## Homo sapiens ARF5 – ADP-ribosylation factor 5 (entries 1 to 235 of 942)

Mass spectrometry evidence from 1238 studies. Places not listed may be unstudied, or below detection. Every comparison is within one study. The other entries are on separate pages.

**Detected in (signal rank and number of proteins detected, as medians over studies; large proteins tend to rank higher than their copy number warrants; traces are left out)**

MFM223 and MDA-MB-231 cells; rank 29 of 6900 (1 study)
germinal vesicle oocytes; rank 88 of 6000 (1 study)
2-cell embryo; rank 110 of 6100 (1 study)
H460 cells; rank 130 of 6500 (1 study)
mammary xenograft tumor (Homo sapiens with Mus musculus); rank 180 of 8100 (1 study)
dentate gyrus; rank 150 of 4900 (1 study)
BJ fibroblasts; rank 110 of 2500 (1 study)
blastocyst; rank 200 of 5800 (1 study)
BE(2)-C cells; rank 230 of 5400 (2 studies, 88 to 370)
LS1034 cells; rank 280 of 7900 (1 study)
rectal cancer; rank 200 of 4000 (1 study)
pancreatic β-like cell spheroids; rank 160 of 2400 (1 study)
HMy2.C1R cells; rank 310 of 7700 (1 study)
WaGa cells (Homo sapiens with Merkel cell polyomavirus); rank 240 of 4200 (1 study)
brainstem; rank 240 of 4000 (1 study)
frontal lobe; rank 210 of 3000 (1 study)
CD8+ CAR-T cells; rank 310 of 6400 (1 study)
vertebra; rank 320 of 5700 (1 study)
stratum corneum; rank 260 of 3500 (1 study)
craniopharyngioma; rank 270 of 3600 (1 study)
RCC4 cells; rank 360 of 6300 (1 study)
temporal lobe; rank 290 of 3800 (1 study)
PNT1A cells; rank 350 of 5300 (1 study)
iPSC-derived cardiomyocyte differentiation culture; rank 330 of 4400 (1 study)
CD4+ CAR-T cells; rank 370 of 5100 (1 study)
Purkinje cells; rank 300 of 3400 (1 study)
brain; rank 370 of 5100 (3 studies, 97 to 1700)
endometrium; rank 340 of 4000 (1 study)
KM12SM cells; rank 460 of 6700 (1 study)
patient-derived tumoroids; rank 460 of 6600 (1 study)
KM12C cells; rank 470 of 6800 (1 study)
OECM-1 cells; rank 490 of 6700 (1 study)
infected red blood cells (Plasmodium falciparum with Homo sapiens); rank 260 of 1900 (1 study)
LX-2 cells; rank 520 of 7300 (2 studies, 380 to 660)
differentiated neural progenitor cells; rank 480 of 5900 (1 study)
pelvis; rank 460 of 5400 (1 study)
iPSC-derived midbrain dopaminergic neurons; rank 520 of 6800 (2 studies, 330 to 710)
iPSC-derived midbrain progenitor cells; rank 520 of 6700 (1 study)
hepatic progenitor cells; rank 370 of 3400 (1 study)
MKL-1 cells (Homo sapiens with Merkel cell polyomavirus); rank 410 of 3900 (1 study)
parietal cortex; rank 400 of 3700 (1 study)
UM-UC-3 cells; rank 480 of 5200 (1 study)
retina; rank 430 of 4100 (2 studies, 180 to 680)
trigeminal ganglion; rank 320 of 2300 (1 study)
transplanted colon organoids; rank 460 of 4700 (1 study)
frontal cortex; rank 420 of 3700 (5 studies, 410 to 1200)
MAST109 cells; rank 660 of 8700 (1 study)
MCF7-TR cells; rank 390 of 3100 (1 study)
VCaP cells; rank 560 of 6300 (2 studies)
medulla oblongata; rank 380 of 2900 (1 study)
intermediate monocytes; rank 460 of 4100 (1 study)
KCNR cells; rank 700 of 8700 (1 study)
Burkitt lymphoma tumor; rank 520 of 4900 (1 study)
prostate cancer organoids; rank 630 of 7100 (1 study)
PeTa cells; rank 450 of 3700 (1 study)
placenta; rank 380 of 2500 (1 study)
colon cancer cells; rank 590 of 6100 (1 study)
neural stem cells; rank 700 of 8400 (2 studies, 420 to 970)
Mast97 cells; rank 710 of 8700 (1 study)
A375R cells; rank 580 of 5600 (1 study)
C-33 A cells; rank 290 of 1400 (1 study)
colon goblet cells; rank 640 of 6800 (1 study)
olfactory bulb; rank 440 of 3000 (2 studies, 400 to 480)
ileum; rank 500 of 3500 (1 study)
SiHa cells; rank 320 of 1400 (1 study)
femoral artery; rank 510 of 3600 (1 study)
high-grade glioma; rank 500 of 3500 (2 studies, 220 to 790)
substantia nigra; rank 520 of 3400 (2 studies, 64 to 980)
cerebral cortex; rank 660 of 5500 (5 studies, 160 to 1300)
HCT-15 cells; rank 710 of 5900 (2 studies, 110 to 1300)
SH-SY5Y cells; rank 810 of 7500 (13 studies, middle half 490 to 1400)
tonsil; rank 560 of 3600 (2 studies, 260 to 870)
blood; rank 550 of 3400 (1 study)
temporal cortex; rank 660 of 4800 (2 studies, 400 to 910)
NCI-H1975 cells; rank 710 of 5500 (2 studies, 560 to 860)
occipital cortex; rank 600 of 3800 (1 study)
iPSC-derived dopaminergic neurons; rank 900 of 8800 (1 study)
H441 cells; rank 870 of 7600 (3 studies, 250 to 1500)
cerebellum; rank 620 of 3700 (5 studies, 470 to 1100)
HEL cells; rank 770 of 5500 (1 study)
pluripotent stem cells; rank 790 of 5600 (1 study)
colon; rank 700 of 4300 (7 studies, 480 to 1200)
T2 cells; rank 740 of 4700 (1 study)
H1975 cells; rank 610 of 3000 (1 study)
drain fluid; rank 430 of 1500 (1 study)
hepatocyte-like cells; rank 650 of 3300 (1 study)
pancreatic cancer cell lines; rank 680 of 3500 (1 study)
OCI-Ly1 cells; rank 1000 of 7900 (1 study)
BEAS-2B cells; rank 820 of 5100 (2 studies, 680 to 960)
esophageal epithelium; rank 580 of 2500 (1 study)
hESC-derived organoids; rank 990 of 7200 (1 study)
testis; rank 880 of 5700 (1 study)
prostate cancer cells; rank 1100 of 8400 (2 studies, 940 to 1200)
monocyte-derived mature dendritic cells (Homo sapiens with Human alphaherpesvirus 2); rank 730 of 3900 (1 study)
EBC-1 cells; rank 990 of 7100 (1 study)
glioblastoma cells; rank 990 of 6800 (4 studies, 300 to 2000)
monocyte-derived mature dendritic cells (Homo sapiens with Human alphaherpesvirus 1); rank 760 of 3900 (1 study)
HEK293 Flp-In cells; rank 1100 of 8400 (1 study)
HEK293A cells; rank 810 of 4400 (1 study)
mature monocyte-derived dendritic cells (Homo sapiens with human herpesvirus 2); rank 760 of 3800 (1 study)
T cells; rank 750 of 3700 (7 studies, 250 to 2200)
mature monocyte-derived dendritic cells (Homo sapiens with human herpesvirus 1); rank 760 of 3800 (1 study)
GSC456 glioblastoma stem cells; rank 1100 of 7000 (1 study)
esophagus; rank 790 of 3800 (4 studies, 160 to 960)
KM12 cells; rank 940 of 5500 (2 studies, 300 to 1600)
thyroid; rank 580 of 2100 (2 studies, 440 to 710)
B cells; rank 690 of 2900 (3 studies, 400 to 3900)
SW620 cells; rank 1000 of 6500 (5 studies, 210 to 2900)
endothelial colony forming cells; rank 1200 of 8300 (1 study)
white matter; rank 580 of 2000 (6 studies, 360 to 2200)
LGG275 astrocytoma cells; rank 950 of 5300 (1 study)
prostate; rank 660 of 2500 (3 studies, 110 to 1100)
MCF7 cells; rank 900 of 4600 (30 studies, middle half 440 to 1400)
nasal epithelium ALI culture; rank 860 of 4300 (1 study)
anus; rank 660 of 2600 (1 study)
Huh1 cells; rank 1000 of 5900 (2 studies, 430 to 1600)
skin; rank 780 of 3400 (10 studies, middle half 580 to 1100)
meninges; rank 740 of 3100 (1 study)
pancreas; rank 800 of 3600 (6 studies, 370 to 2700)
T-REx-293 cells; rank 1100 of 7100 (2 studies, 230 to 2000)
MDA-MB-415 cells; rank 850 of 4000 (1 study)
Merkel cell carcinoma xenograft tumor (Homo sapiens with Mus musculus); rank 1400 of 11000 (1 study)
imBMEP-A cells; rank 800 of 3500 (1 study)
naive pluripotent stem cells; rank 890 of 4300 (1 study)
iPSC-derived endothelial cells; rank 1100 of 6700 (1 study)
bone marrow stromal stem cells; rank 830 of 3700 (1 study)
A431 cells; rank 1100 of 6200 (4 studies, 720 to 3700)
NCI-H23 cells; rank 1000 of 5400 (2 studies, 560 to 1500)
neural stem cell spheroids; rank 710 of 2600 (1 study)
skull; rank 900 of 4200 (2 studies, 380 to 1400)
MNT-1 cells; rank 1100 of 5800 (2 studies, 880 to 1200)
SK-MEL-147 cells; rank 1200 of 8000 (1 study)
tumor pericytes; rank 1000 of 5600 (1 study)
monocyte-derived mature dendritic cells; rank 870 of 3900 (1 study)
nasal epithelium ALI culture (Homo sapiens with Severe acute respiratory syndrome coronavirus 2); rank 920 of 4300 (1 study)
anterior lens capsule; rank 1000 of 5500 (1 study)
AC16 cells; rank 1100 of 6500 (2 studies, 850 to 1400)
Ewing sarcoma cells; rank 1200 of 7300 (1 study)
follicular fluid; rank 450 of 980 (1 study)
umbilical vein endothelial cells; rank 920 of 4100 (6 studies, 110 to 1600)
nasal mucosa; rank 910 of 4000 (1 study)
olfactory mucosa; rank 840 of 3300 (1 study)
AML cells; rank 1100 of 5800 (4 studies, 340 to 2900)
pancreatic islets; rank 1100 of 5800 (2 studies, 110 to 2100)
jejunal enterocytes; rank 1100 of 6200 (1 study)
medulloblastoma tumor; rank 1300 of 8300 (1 study)
A431/CCKBR cells; rank 880 of 3500 (1 study)
OMM2.5 cells; rank 860 of 3400 (1 study)
kidney tubular epithelial cells; rank 1400 of 9200 (1 study)
BLM cells; rank 1300 of 7700 (1 study)
blood platelets; rank 750 of 2600 (4 studies, 490 to 1600)
ovarian tumor; rank 1300 of 7300 (3 studies, 230 to 1600)
chorionic villi; rank 580 of 1500 (1 study)
liver metastasis; rank 1300 of 7000 (1 study)
jejunal enteroids; rank 1200 of 6700 (1 study)
Ramos cells; rank 1000 of 4500 (5 studies, 270 to 1600)
DAOY cells; rank 1200 of 5900 (2 studies, 710 to 1600)
IMR-90 cells; rank 1300 of 7500 (1 study)
iPSC-derived neurons; rank 1200 of 6800 (6 studies, 68 to 1900)
brain organoids (Homo sapiens with Oropouche virus); rank 1100 of 5200 (1 study)
HUVEC-CS cells; rank 1200 of 5900 (1 study)
T24 cells; rank 1200 of 5700 (3 studies, 1200 to 2400)
keratinocytes; rank 980 of 4100 (6 studies, 390 to 2000)
Calu-3 cells; rank 1300 of 7400 (2 studies, 770 to 1900)
low-grade serous ovarian cancer cells; rank 890 of 3400 (1 study)
HCC1937 cells; rank 980 of 4100 (1 study)
kidney organoids; rank 960 of 3800 (2 studies, 700 to 1200)
A673 cells; rank 1200 of 5900 (2 studies, 360 to 2000)
SF188 cells; rank 820 of 2800 (1 study)
skin tumor; rank 920 of 3500 (2 studies, 80 to 1800)
trophectoderm-like cells; rank 1400 of 8600 (1 study)
HK-2 cells; rank 1100 of 4600 (2 studies, 430 to 1700)
SEM cells; rank 1400 of 8100 (1 study)
organotypic epidermis; rank 1300 of 6700 (1 study)
HMEC-1 cells; rank 910 of 3300 (1 study)
SUP-T1 cells; rank 820 of 2700 (2 studies, 320 to 1300)
induced neurons; rank 1200 of 5900 (5 studies, 370 to 1800)
pelvis bone marrow; rank 1200 of 5500 (1 study)
neutrophils; rank 880 of 3100 (4 studies, 490 to 1400)
RERF-LC-KJ cells; rank 910 of 3300 (1 study)
intestinal organoid monolayers (Homo sapiens with microbial community); rank 1300 of 6300 (1 study)
lung microvascular endothelial cells; rank 1100 of 4600 (1 study)
colorectal cancer organoids; rank 1300 of 6300 (2 studies, 760 to 1800)
trophoblast stem cells; rank 1200 of 5200 (2 studies, 1100 to 1200)
jejunal mucosa; rank 1300 of 6400 (1 study)
BxPC-3 cells; rank 930 of 3300 (3 studies, 920 to 1200)
pancreatic cancer cells; rank 1400 of 7000 (2 studies, 280 to 2400)
lung airway cells; rank 620 of 1500 (1 study)
mobilized peripheral blood CD34+ cells; rank 1500 of 8300 (1 study)
neural progenitor cells; rank 1400 of 7300 (3 studies, 890 to 1500)
HUVEC; rank 1300 of 6500 (5 studies, 360 to 1500)
SK-MEL-2 cells; rank 1300 of 6600 (1 study)
LS174T cells; rank 1100 of 4700 (2 studies, 510 to 1700)
macrophages; rank 980 of 3600 (2 studies, 640 to 1300)
KM12L4a cells; rank 1200 of 5600 (1 study)
medulloblastoma; rank 1400 of 7700 (2 studies, 1300 to 1600)
MM.1S cells; rank 1200 of 5600 (8 studies, middle half 940 to 1900)
exocrine pancreas; rank 1300 of 5800 (2 studies, 210 to 2300)
A549 cells (Homo sapiens with Simian adenovirus Y25 with Severe acute respiratory syndrome coronavirus 2); rank 1300 of 6400 (1 study)
HEK293 cells; rank 1300 of 5900 (49 studies, middle half 900 to 2200)
SNU-423 cells; rank 1400 of 6600 (1 study)
maternal-fetal contact region; rank 580 of 1200 (1 study)
glioma stem cells; rank 1400 of 7000 (3 studies, 320 to 2000)
HT-29 cells; rank 1400 of 7100 (6 studies, 770 to 4500)
CD8+ T cells; rank 770 of 2100 (3 studies, 570 to 800)
ovary; rank 1000 of 3600 (2 studies, 590 to 1400)
head and neck squamous cell carcinoma tumor; rank 1600 of 9200 (1 study)
skin organoid epidermis; rank 1400 of 7100 (1 study)
embryo; rank 580 of 1200 (1 study)
CHLA-266 cells; rank 890 of 2700 (1 study)
appendix; rank 760 of 2000 (1 study)
pancreatic tumor; rank 1500 of 7600 (3 studies, 1200 to 2800)
Ewing sarcoma xenograft tumors (Homo sapiens with Mus musculus); rank 1300 of 5600 (1 study)
monocytes (Homo sapiens with Zika virus); rank 920 of 2800 (1 study)
platelets; rank 1000 of 3500 (5 studies, 500 to 2100)
pancreatic ductal adenocarcinoma cells; rank 660 of 1400 (1 study)
leukemic stem/progenitor cells; rank 1500 of 7800 (1 study)
mature monocyte-derived dendritic cells; rank 1100 of 3800 (1 study)
intrahepatic cholangiocarcinoma cell lines; rank 900 of 2700 (1 study)
blood neutrophils; rank 1100 of 3800 (9 studies, middle half 250 to 1300)
lung alveoli; rank 720 of 1700 (1 study)
myocardium; rank 930 of 2800 (1 study)
cerebral organoids; rank 1300 of 5700 (8 studies, middle half 1000 to 2000)
HepaRG cells; rank 860 of 2400 (1 study)
OVCAR-3 cells; rank 1600 of 8700 (2 studies, 600 to 2700)
MCF7 and T47D cells; rank 1500 of 7400 (1 study)
NCI-H2030 cells; rank 1300 of 5600 (2 studies, 1300 to 1400)
SaOS-2 cells; rank 1300 of 5400 (2 studies)
A549 cells; rank 1400 of 6300 (27 studies, middle half 950 to 2100)
OE19 cells; rank 1000 of 3200 (1 study)
articular chondrocytes; rank 1100 of 4000 (2 studies, 480 to 1800)
SW480 cells; rank 1500 of 6900 (7 studies, 130 to 2700)
limbal epithelial stem cells; rank 1200 of 4100 (1 study)
SW1463 cells; rank 1700 of 8600 (1 study)
uterine fluid; rank 890 of 2400 (1 study)